AaeL_AAEL011478 Dynein light chain in Aedes aegypti

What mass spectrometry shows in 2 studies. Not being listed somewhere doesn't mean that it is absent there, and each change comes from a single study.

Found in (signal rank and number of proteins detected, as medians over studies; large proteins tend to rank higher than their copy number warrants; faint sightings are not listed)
Aag-2 cells (Aedes aegypti with Chikungunya virus) — no. 440 of 1300 (1 study)
Aag-2 cells — no. 620 of 1400 (1 study)
midgut — no. 1100 of 2900 (1 study)